# CobW C-terminal domain-containing protein (At1g26520), Arabidopsis thaliana [AT1G26520]

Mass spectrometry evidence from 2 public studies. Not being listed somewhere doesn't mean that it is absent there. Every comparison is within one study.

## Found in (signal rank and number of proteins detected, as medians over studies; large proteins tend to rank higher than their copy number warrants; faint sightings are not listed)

whole plant — #4500 of 7700 (2 studies, 2600 to 6400)

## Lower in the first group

carbon starvation vs control with carbon, in atg5 knockout — Arabidopsis thaliana plants — 1.9x (n=4)
carbon starvation vs control with carbon, in atg7 knockout — Arabidopsis thaliana plants — 1.7x (n=4)